Title: LPC O-18:0

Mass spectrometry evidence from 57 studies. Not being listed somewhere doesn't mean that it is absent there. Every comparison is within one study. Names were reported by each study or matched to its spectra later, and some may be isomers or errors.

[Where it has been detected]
* blood plasma (Homo sapiens): 6 studies
* blood plasma (Mus musculus): 6 studies
* liver (Mus musculus): 5 studies
* cerebral cortex (Mus musculus): 4 studies
* basal ganglia (Mus musculus): 2 studies
* cerebellum (Mus musculus): 2 studies
* hippocampus (Mus musculus): 2 studies
* hypothalamus (Mus musculus): 2 studies
* medulla (Mus musculus): 2 studies
* midbrain (Mus musculus): 2 studies
* olfactory bulb (Mus musculus): 2 studies
* pons (Mus musculus): 2 studies
* thalamus (Mus musculus): 2 studies
* feces (Mus musculus): 2 studies
* blood plasma (Canis lupus familiaris): 1 study
* skeletal muscle (Danio rerio): 1 study
* head (Drosophila melanogaster): 1 study
* HEK293 cells (Homo sapiens): 1 study
* SKOV3IP1 cells (Homo sapiens): 1 study
* blood serum (Homo sapiens): 1 study
* subcutaneous adipose tissue (Homo sapiens): 1 study
* visceral adipose tissue (Homo sapiens): 1 study
* jejunum lumen (Homo sapiens): 1 study
* hepatocytes (Homo sapiens): 1 study
* feces (Homo sapiens): 1 study
* bone (Homo sapiens): 1 study
* brain organoids (Homo sapiens): 1 study
* superior frontal grey matter (Homo sapiens): 1 study
* superior frontal white matter (Homo sapiens): 1 study
* superior parietal grey matter (Homo sapiens): 1 study
* superior parietal white matter (Homo sapiens): 1 study
* A375 cells (Homo sapiens): 1 study
* aortic valve (Homo sapiens): 1 study
* U2OS cells (Homo sapiens): 1 study
* MIA PaCa-2 cells (Homo sapiens): 1 study
* blood (Homo sapiens): 1 study
* RCC4 cells (Homo sapiens): 1 study
* HT-1080 cells (Homo sapiens): 1 study
* C2C12 cells (Mus musculus): 1 study
* heart (Mus musculus): 1 study
* skeletal muscle (Mus musculus): 1 study
* entorhinal cortex (Mus musculus): 1 study
* primary visual cortex (Mus musculus): 1 study
* cortical neurons (Mus musculus): 1 study
* heart ventricle (Mus musculus): 1 study
* blood serum (Mus musculus): 1 study
* CD4+ T cells (Mus musculus): 1 study
* CD8+ T cells (Mus musculus): 1 study
* blood plasma (Rattus norvegicus): 1 study
* feces (microbial community with Homo sapiens): 1 study

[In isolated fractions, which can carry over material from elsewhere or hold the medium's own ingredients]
* corpus luteum, lipid droplets (Bos taurus): 1 study
* skeletal muscle, mitochondria (Homo sapiens): 1 study
* frontal cortex, extracellular vesicles (Homo sapiens): 1 study
* skeletal muscle, mitochondria (Mus musculus): 1 study
* kidney cortex, mitochondria (Rattus norvegicus): 1 study

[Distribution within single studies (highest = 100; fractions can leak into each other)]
* Mus musculus: hypothalamus 100, cerebellum 78, medulla 78, pons 77, down to olfactory bulb 28

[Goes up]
* fibrotic vs mildly diseased section — tricuspid aortic valve tissue from female patients with fibro-calcific aortic valve disease — 5.9x (n=6)
* calcific vs mildly diseased section — tricuspid aortic valve tissue from female patients with fibro-calcific aortic valve disease — 13x (n=6)
* calcific vs mildly diseased section — tricuspid aortic valve tissue from male patients with fibro-calcific aortic valve disease — 9.2x (n=8)
* calcific vs mildly diseased section — bicuspid aortic valve tissue from female patients with fibro-calcific aortic valve disease — 10x (n=4)
* calcific vs mildly diseased section — bicuspid aortic valve tissue from male patients with fibro-calcific aortic valve disease — 10x (n=4)
* SCD inhibitor CAY10566 vs vehicle, both on low oleic acid diet — blood plasma of B16F10 melanoma-bearing C57BL/6 mice — 3.1x (n=6)
* alkylglycerol diet vs standard chow, in dilated cardiomyopathy — blood plasma of 26-week-old female mice — 16x (n=7)
* alkylglycerol diet vs standard chow, in non-transgenic mice — blood plasma of 26-week-old female mice — 15x (n=11)
* alkylglycerol diet vs standard chow, in dilated cardiomyopathy — blood plasma of 26-week-old male mice — 11x (n=8)
* early disseminated Lyme disease vs healthy controls — serum from people — 3.2x (n=176)
* Crohn's disease vs non-IBD controls — human stool samples — 3.7x (n=56)
* ulcerative colitis vs non-IBD controls — human stool samples — 7.1x (n=56)
* colorectal cancer vs healthy controls — human feces — 2.7x (n=30)
* high-cellulose purified diet vs low-fiber purified diet, both with anti-PD-1 — feces of female C57BL/6J mice bearing subcutaneous tumors — 3.6x (n=6)
* infarct region 3 h after ischemia/reperfusion vs sham control — left ventricle heart tissue of mice — 2.1x (n=6)
* infarct region 24 h after ischemia/reperfusion vs sham control — left ventricle heart tissue of mice — 4.6x (n=6)
* infarct region 3 days after ischemia/reperfusion vs sham control — left ventricle heart tissue of mice — 3.3x (n=6)
* border region 24 h after ischemia/reperfusion vs sham control — left ventricle heart tissue of mice — 2.6x (n=6)
* border region 3 days after ischemia/reperfusion vs sham control — left ventricle heart tissue of mice — 3.4x (n=6)
* alkylglycerol diet vs standard chow, in dilated cardiomyopathy — ventricles of 26-week-old female mice — 16x (n=7)
* alkylglycerol diet vs standard chow, in non-transgenic mice — ventricles of 26-week-old female mice — 18x (n=11)
* alkylglycerol diet vs standard chow, in dilated cardiomyopathy — ventricles of 26-week-old male mice — 12x (n=8)
* alkylglycerol diet vs standard chow, in non-transgenic mice — ventricles of 26-week-old male mice — 18x (n=7)
* Babesia divergens infection vs uninfected — human A+ erythrocyte cultures (pellets) — 4.1x (n=4)

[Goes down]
* tetracosactide (25 weeks) vs before treatment — blood plasma of fasted adult Beagle dogs in the tetracosactide study — 1.6x (n=6)
* streptozotocin-induced diabetes (16 weeks) vs non-diabetic vehicle — blood plasma of adult male FVB/NJ mice — 2.2x (n=6)
* trifluoroacetate vs PBS vehicle — blood plasma of female LDLr-/- mice — 1.9x (n=10)
* Th17 conditions vs no added cytokines, wild type — in vitro differentiated CD4+ T cells from wild-type C57BL/6 mice — 4.7x (n=3)
* day 14 vs day 3 post-infection — galea homogenate supernatant from C57BL/6J mice with S. aureus craniotomy infection — 2.3x (n=5)
* caPI3K transgene (homozygous) vs non-transgenic, females — ventricles of approximately 20-week-old female FVB/N mice — 1.9x (n=12)

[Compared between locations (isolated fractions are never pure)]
* galea vs brain, day 3 post-infection — Mus musculus tissue homogenate supernatant — 11x higher (n=5)
* infarct vs remote region 3 days after ischemia/reperfusion — left ventricle heart tissue of mice — 2.3x higher (n=6)
* olfactory bulb vs cerebral cortex — brain regions of 92-week-old wild-type C57BL/6N mice — 1.7x lower (n=15)